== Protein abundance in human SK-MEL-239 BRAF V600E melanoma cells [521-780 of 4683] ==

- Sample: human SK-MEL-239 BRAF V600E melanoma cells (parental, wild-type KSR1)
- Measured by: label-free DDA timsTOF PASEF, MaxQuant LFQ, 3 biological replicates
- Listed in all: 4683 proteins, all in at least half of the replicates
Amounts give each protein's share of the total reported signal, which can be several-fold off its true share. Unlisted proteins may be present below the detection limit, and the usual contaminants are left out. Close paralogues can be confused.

Proteasome subunit alpha type-7 (PSMA7): 360 ppm; ADP-ribosylation factor 1 (ARF1/ARF3): 360 ppm; Threonine--tRNA ligase 1, cytoplasmic (TARS1): 360 ppm; 6-phosphogluconate dehydrogenase, decarboxylating (PGD): 360 ppm; Kinesin-like protein KIF13B (KIF13B): 360 ppm; Proteasome subunit alpha type-5 (PSMA5): 360 ppm; Pirin (PIR): 360 ppm; Procollagen galactosyltransferase 1 (COLGALT1): 360 ppm; Large ribosomal subunit protein eL33 (RPL35A): 360 ppm; NSFL1 cofactor p47 (NSFL1C): 360 ppm; Multifunctional procollagen lysine hydroxylase and glycosyltransferase LH3 (PLOD3): 360 ppm; Talin-1 (TLN1): 360 ppm; Transcription intermediary factor 1-beta (TRIM28): 360 ppm.
Elongin-C (ELOC): 350 ppm; Carbonyl reductase [NADPH] 1 (CBR1): 350 ppm; Gamma-enolase (ENO2): 350 ppm; Protein SEC13 homolog (SEC13): 350 ppm; Barrier-to-autointegration factor (BANF1): 350 ppm; Septin-7 (SEPTIN7): 350 ppm; Small ribosomal subunit protein uS4 (RPS9): 350 ppm; Small nuclear ribonucleoprotein E (SNRPE): 350 ppm; Aconitate hydratase, mitochondrial (ACO2): 340 ppm; CCHC-type zinc finger nucleic acid binding protein (CNBP): 340 ppm; Caldesmon (CALD1): 340 ppm; Cyclin-dependent kinases regulatory subunit 1 (CKS1B): 340 ppm; Large ribosomal subunit protein eL43 (RPL37A): 340 ppm.
Cation-independent mannose-6-phosphate receptor (IGF2R): 340 ppm; Ribosome-binding protein 1 (RRBP1): 340 ppm; Eukaryotic translation initiation factor 2 subunit 3 (EIF2S3/EIF2S3B): 340 ppm; Tubulin beta-2A chain (TUBB2A): 340 ppm; Probable ATP-dependent RNA helicase DDX17 (DDX17): 340 ppm; Clathrin light chain A (CLTA): 340 ppm; Proteasome activator complex subunit 3 (PSME3): 340 ppm; Bcl-2-like protein 13 (BCL2L13): 340 ppm; Interferon-stimulated gene 20 kDa protein (ISG20): 340 ppm; Small ribosomal subunit protein uS8 (RPS15A): 340 ppm; Dehydrogenase/reductase SDR family member 6 (BDH2): 340 ppm; Aspartate aminotransferase, cytoplasmic (GOT1): 340 ppm; Aldo-keto reductase family 1 member A1 (AKR1A1): 340 ppm.
Large ribosomal subunit protein eL31 (RPL31): 340 ppm; CD44 antigen (CD44): 340 ppm; Transportin-1 (TNPO1): 340 ppm; Alanine--tRNA ligase, cytoplasmic (AARS1): 330 ppm; Histone H1.1 (H1-1): 330 ppm; Tubulin-folding cofactor B (TBCB): 330 ppm; Guanine nucleotide-binding protein G(I)/G(S)/G(T) subunit beta-2 (GNB2): 330 ppm; UMP-CMP kinase (CMPK1): 330 ppm; NEDD8-activating enzyme E1 catalytic subunit (UBA3): 330 ppm; S-phase kinase-associated protein 1 (SKP1): 330 ppm; Probable ATP-dependent RNA helicase DDX46 (DDX46): 330 ppm; Cullin-associated NEDD8-dissociated protein 1 (CAND1): 330 ppm; Sorting nexin-9 (SNX9): 330 ppm.
U5 small nuclear ribonucleoprotein 200 kDa helicase (SNRNP200): 330 ppm; Ran GTPase-activating protein 1 (RANGAP1): 330 ppm; Alkyldihydroxyacetonephosphate synthase, peroxisomal (AGPS): 330 ppm; Small acidic protein (SMAP): 330 ppm; Ribonuclease inhibitor (RNH1): 330 ppm; Leucine-rich repeat-containing protein 47 (LRRC47): 330 ppm; Eukaryotic translation initiation factor 6 (EIF6): 330 ppm; Eukaryotic translation initiation factor 3 subunit M (EIF3M): 330 ppm; 26S proteasome non-ATPase regulatory subunit 6 (PSMD6): 330 ppm; Peroxisomal multifunctional enzyme type 2 (HSD17B4): 330 ppm; Sorting nexin-5 (SNX5): 320 ppm; High mobility group protein B3 (HMGB3): 320 ppm; Large ribosomal subunit protein eL36 (RPL36): 320 ppm.
Vacuolar protein sorting-associated protein VTA1 homolog (VTA1): 320 ppm; Metastasis-associated protein MTA2 (MTA2): 320 ppm; Alpha-centractin (ACTR1A): 320 ppm; Small ribosomal subunit protein eS28 (RPS28): 320 ppm; Apoptosis-inducing factor 1, mitochondrial (AIFM1): 320 ppm; Ras-related C3 botulinum toxin substrate 1 (RAC1/RAC2): 320 ppm; HBS1-like protein (HBS1L): 320 ppm; Glucose-6-phosphate 1-dehydrogenase (G6PD): 320 ppm; Coatomer subunit delta (ARCN1): 320 ppm; Chloride intracellular channel protein 4 (CLIC4): 320 ppm; Neutral amino acid transporter B(0) (SLC1A5): 320 ppm; RNA-binding protein Raly (RALY): 320 ppm; DNA replication licensing factor MCM7 (MCM7): 320 ppm.
DNA replication licensing factor MCM4 (MCM4): 320 ppm; Hsc70-interacting protein (ST13/ST13P5): 320 ppm; Gamma-tubulin complex component 5 (TUBGCP5): 310 ppm, found in 2 of 3; Serine/threonine-protein kinase PAK 2 (PAK2): 310 ppm; Cyclin-dependent kinase 1 (CDK1): 310 ppm; Protein CDV3 homolog (CDV3): 310 ppm; Isocitrate dehydrogenase [NADP] cytoplasmic (IDH1): 310 ppm; Mitochondrial 2-oxoglutarate/malate carrier protein (SLC25A11): 310 ppm; GMP synthase [glutamine-hydrolyzing] (GMPS): 310 ppm; Casein kinase II subunit beta (CSNK2B): 310 ppm; Vinculin (VCL): 310 ppm; TAR DNA-binding protein 43 (TARDBP): 310 ppm; Hepatoma-derived growth factor (HDGF): 310 ppm.
Cytochrome c oxidase subunit 6C (COX6C): 310 ppm; 26S proteasome non-ATPase regulatory subunit 2 (PSMD2): 310 ppm; Cell surface glycoprotein MUC18 (MCAM): 310 ppm; Fructose-bisphosphate aldolase C (ALDOC): 310 ppm; DNA damage-binding protein 1 (DDB1): 310 ppm; AP-2 complex subunit mu (AP2M1): 310 ppm; Inosine-5'-monophosphate dehydrogenase 2 (IMPDH2): 310 ppm; Zinc finger protein 516 (ZNF516): 310 ppm, found in 2 of 3; Y-box-binding protein 3 (YBX3): 310 ppm; Acetyl-CoA acetyltransferase, cytosolic (ACAT2): 310 ppm; Transcription factor SOX-10 (SOX10): 310 ppm; NAD-dependent malic enzyme, mitochondrial (ME2): 300 ppm; Nuclear cap-binding protein subunit 1 (NCBP1): 300 ppm.
Ubiquitin-associated protein 2-like (UBAP2L): 300 ppm; Heterogeneous nuclear ribonucleoprotein R (HNRNPR): 300 ppm; Small nuclear ribonucleoprotein Sm D1 (SNRPD1): 300 ppm; S-methyl-5'-thioadenosine phosphorylase (MTAP): 300 ppm; Peptidyl-prolyl cis-trans isomerase FKBP4 (FKBP4): 300 ppm; DNA topoisomerase 1 (TOP1): 300 ppm; Peroxiredoxin-4 (PRDX4): 300 ppm; Ubiquitin-conjugating enzyme E2 C (UBE2C): 300 ppm; Exportin-1 (XPO1): 300 ppm; Fumarate hydratase, mitochondrial (FH): 300 ppm; DnaJ homolog subfamily A member 2 (DNAJA2): 300 ppm; Sequestosome-1 (SQSTM1): 300 ppm; Stomatin-like protein 2, mitochondrial (STOML2): 300 ppm.
Perilipin-3 (PLIN3): 300 ppm; Aldo-keto reductase family 1 member B1 (AKR1B1): 300 ppm; ATP synthase F(1) complex subunit gamma, mitochondrial (ATP5F1C): 300 ppm; Vacuolar protein sorting-associated protein 35 (VPS35): 300 ppm; Small nuclear ribonucleoprotein G (SNRPG/SNRPGP15): 300 ppm; 26S proteasome non-ATPase regulatory subunit 7 (PSMD7): 300 ppm; Nuclear transport factor 2 (NUTF2): 300 ppm; Ubiquitin carboxyl-terminal hydrolase 14 (USP14): 300 ppm; Ornithine aminotransferase, mitochondrial (OAT): 290 ppm; RuvB-like 1 (RUVBL1): 290 ppm; U6 snRNA-associated Sm-like protein LSm5 (LSM5): 290 ppm; Proteasome subunit beta type-4 (PSMB4): 290 ppm; ELAV-like protein 1 (ELAVL1): 290 ppm.
Spermidine synthase (SRM): 290 ppm; Lon protease homolog, mitochondrial (LONP1): 290 ppm; Thyroid hormone receptor-associated protein 3 (THRAP3): 290 ppm; WD repeat-containing protein 1 (WDR1): 290 ppm; Transcription factor BTF3 homolog 4 (BTF3L4): 290 ppm; SUMO-activating enzyme subunit 1 (SAE1): 290 ppm; Glutamate dehydrogenase 1, mitochondrial (GLUD1): 290 ppm; Xaa-Pro aminopeptidase 1 (XPNPEP1): 290 ppm; Protein CutA (CUTA): 290 ppm; Proteasome subunit beta type-3 (PSMB3): 290 ppm; Actin-related protein 2 (ACTR2): 290 ppm; Filamin-B (FLNB): 290 ppm; Echinoderm microtubule-associated protein-like 4 (EML4): 290 ppm.
Structural maintenance of chromosomes protein 2 (SMC2): 290 ppm; Dolichyl-diphosphooligosaccharide--protein glycosyltransferase subunit 2 (RPN2): 290 ppm; Actin-related protein 2/3 complex subunit 1B (ARPC1B): 290 ppm; SRA stem-loop-interacting RNA-binding protein, mitochondrial (SLIRP): 290 ppm; NHP2-like protein 1 (SNU13): 290 ppm; Tyrosine-protein phosphatase non-receptor type 11 (PTPN11): 280 ppm; Annexin A1 (ANXA1): 280 ppm; Glia maturation factor beta (GMFB): 280 ppm; Cytochrome c oxidase subunit 5B, mitochondrial (COX5B): 280 ppm; Sorting nexin-3 (SNX3): 280 ppm; Importin-7 (IPO7): 280 ppm; Casein kinase II subunit alpha (CSNK2A1/CSNK2A3): 280 ppm; Protein mago nashi homolog 2 (MAGOHB): 280 ppm.
U1 small nuclear ribonucleoprotein C (SNRPC): 280 ppm; Signal recognition particle 9 kDa protein (SRP9): 280 ppm; Ras-related protein Rab-10 (RAB10): 280 ppm; RNA-binding protein 8A (RBM8A): 280 ppm; LIM and SH3 domain protein 1 (LASP1): 280 ppm; Coatomer subunit beta (COPB1): 280 ppm; Lamin-B2 (LMNB2): 280 ppm; Platelet-activating factor acetylhydrolase IB subunit alpha2 (PAFAH1B2): 280 ppm; Leucine--tRNA ligase, cytoplasmic (LARS1): 280 ppm; Eukaryotic peptide chain release factor subunit 1 (ETF1): 280 ppm; Cytochrome b5 type B (CYB5B): 280 ppm; Transcription initiation factor IIB (GTF2B): 280 ppm; Splicing factor 3B subunit 5 (SF3B5): 280 ppm.
Splicing factor Cactin (CACTIN): 280 ppm; Heterogeneous nuclear ribonucleoprotein H2 (HNRNPH2): 280 ppm; ATP-dependent RNA helicase DHX15 (DHX15): 280 ppm; RNA-binding protein EWS (EWSR1): 280 ppm; V-type proton ATPase subunit B, brain isoform (ATP6V1B2): 280 ppm; Eukaryotic translation initiation factor 2 subunit 2 (EIF2S2): 280 ppm; Eukaryotic translation initiation factor 3 subunit B (EIF3B): 280 ppm; Single-stranded DNA-binding protein, mitochondrial (SSBP1): 280 ppm; Nucleolar protein 58 (NOP58): 280 ppm; Apoptotic chromatin condensation inducer in the nucleus (ACIN1): 280 ppm; Aflatoxin B1 aldehyde reductase member 2 (AKR7A2): 270 ppm; Kinectin (KTN1): 270 ppm; 26S proteasome non-ATPase regulatory subunit 5 (PSMD5): 270 ppm.
Prothymosin alpha (PTMA): 270 ppm; Splicing factor 3B subunit 2 (SF3B2): 270 ppm; Programmed cell death 6-interacting protein (PDCD6IP): 270 ppm; Ubiquitin-conjugating enzyme E2 N (UBE2N/UBE2NL): 270 ppm; Vesicle-trafficking protein SEC22b (SEC22B): 270 ppm; Small COPII coat GTPase SAR1A (SAR1A): 270 ppm; DnaJ homolog subfamily C member 8 (DNAJC8): 270 ppm; DNA topoisomerase 2-alpha (TOP2A): 270 ppm; Glycine cleavage system H protein, mitochondrial (GCSH): 270 ppm; DnaJ homolog subfamily B member 1 (DNAJB1): 270 ppm; Splicing factor 3B subunit 1 (SF3B1): 270 ppm; Splicing factor 3B subunit 3 (SF3B3): 270 ppm; Signal transducing adapter molecule 2 (STAM2): 270 ppm.
Thioredoxin-like protein 1 (TXNL1): 270 ppm; Plectin (PLEC): 270 ppm; Beta-hexosaminidase subunit alpha (HEXA): 270 ppm; CTP synthase 1 (CTPS1): 270 ppm; Hydroxysteroid dehydrogenase-like protein 2 (HSDL2): 270 ppm; Ubiquitin-like protein NEDD8 (NEDD8): 270 ppm; Proteasome subunit alpha type-1 (PSMA1): 270 ppm; Integrin beta-1 (ITGB1): 270 ppm; Acyl-CoA-binding protein (DBI): 270 ppm; ATP synthase F(0) complex subunit f, mitochondrial (ATP5MF): 270 ppm; Ubiquitin-like FUBI-ribosomal protein eS30 fusion protein (FAU): 270 ppm; Cell division control protein 42 homolog (CDC42): 260 ppm; DNA replication licensing factor MCM3 (MCM3): 260 ppm.
Stomatin (STOM): 260 ppm; RNA-binding protein 14 (RBM14): 260 ppm; 2-oxoglutarate dehydrogenase complex component E1 (OGDH): 260 ppm; Protein phosphatase 1H (PPM1H): 260 ppm; Protein S100-B (S100B): 260 ppm; Guanine nucleotide-binding protein G(I)/G(S)/G(O) subunit gamma-12 (GNG12): 260 ppm; Pyruvate dehydrogenase E1 component subunit beta, mitochondrial (PDHB): 260 ppm; Cytochrome b-c1 complex subunit 1, mitochondrial (UQCRC1): 260 ppm; NADH dehydrogenase [ubiquinone] 1 beta subcomplex subunit 4 (NDUFB4): 260 ppm; Proteasome subunit beta type-2 (PSMB2): 260 ppm; WD repeat-containing protein 36 (WDR36): 260 ppm; Histone acetyltransferase type B catalytic subunit (HAT1): 260 ppm; FAS-associated factor 2 (FAF2): 260 ppm.
ATP-dependent RNA helicase DDX1 (DDX1): 260 ppm; FACT complex subunit SPT16 (SUPT16H): 260 ppm; Cytoskeleton-associated protein 5 (CKAP5): 260 ppm; Heterogeneous nuclear ribonucleoprotein A0 (HNRNPA0): 260 ppm; 26S proteasome regulatory subunit 4 (PSMC1): 260 ppm; ADP-ribose glycohydrolase MACROD1 (MACROD1): 260 ppm; Prosaposin (PSAP): 260 ppm; Histone deacetylase 1 (HDAC1): 260 ppm; Liprin-alpha-1 (PPFIA1): 260 ppm; Radixin (RDX): 260 ppm; 3-hydroxyisobutyrate dehydrogenase, mitochondrial (HIBADH): 260 ppm; Ubiquitin-conjugating enzyme E2 variant 1 (UBE2V1): 260 ppm; PHD finger protein 10 (PHF10): 260 ppm.
Monocarboxylate transporter 7 (SLC16A6): 260 ppm; Alpha- and gamma-adaptin-binding protein p34 (AAGAB): 260 ppm; Melanoma antigen recognized by T-cells 1 (MLANA): 260 ppm; NADH dehydrogenase [ubiquinone] 1 alpha subcomplex subunit 8 (NDUFA8): 260 ppm; Bifunctional glutamate/proline--tRNA ligase (EPRS1): 260 ppm; Dynamin-2 (DNM2): 250 ppm; CYFIP-related Rac1 interactor B (CYRIB): 250 ppm; Kinesin-1 heavy chain (KIF5B): 250 ppm; Gamma-interferon-inducible protein 16 (IFI16): 250 ppm; Lymphokine-activated killer T-cell-originated protein kinase (PBK): 250 ppm; Transmembrane emp24 domain-containing protein 10 (TMED10): 250 ppm; 26S proteasome non-ATPase regulatory subunit 14 (PSMD14): 250 ppm; Lactoylglutathione lyase (GLO1): 250 ppm.
Eukaryotic translation initiation factor 3 subunit L (EIF3L): 250 ppm; ADP-ribosylation factor GTPase-activating protein 1 (ARFGAP1): 250 ppm; Tenascin (TNC): 250 ppm; SUMO-activating enzyme subunit 2 (UBA2): 250 ppm; AP-3 complex subunit sigma-1 (AP3S1): 250 ppm; Prefoldin subunit 3 (VBP1): 250 ppm; Catenin delta-1 (CTNND1): 250 ppm; Proteasome subunit alpha type-6 (PSMA6): 250 ppm; FACT complex subunit SSRP1 (SSRP1): 250 ppm; Ras suppressor protein 1 (RSU1): 250 ppm; Acid ceramidase (ASAH1): 250 ppm; Cofilin-2 (CFL2): 250 ppm; Sterol carrier protein 2 (SCP2): 250 ppm.